**Schizosaccharomyces pombe rpl1603 (Large ribosomal subunit protein uL13C) [O43004]**

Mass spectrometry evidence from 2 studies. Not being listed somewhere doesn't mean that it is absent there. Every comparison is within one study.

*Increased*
* thiamine (5 h, slp1 repression) vs 0 h [fission yeast p41-nmt1:slp1 cells grown in EMM]: 2.4× (n=4)

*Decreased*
* phosphate-free medium for 4 h vs before starvation [Schizosaccharomyces pombe whole-cell lysates]: 1.6×
* phosphate-free medium for 8 h vs before starvation [Schizosaccharomyces pombe whole-cell lysates]: 3.6×
* phosphate-free medium for 12 h vs before starvation [Schizosaccharomyces pombe whole-cell lysates]: 5.3×
* phosphate-free medium for 24 h vs before starvation [Schizosaccharomyces pombe whole-cell lysates]: 11×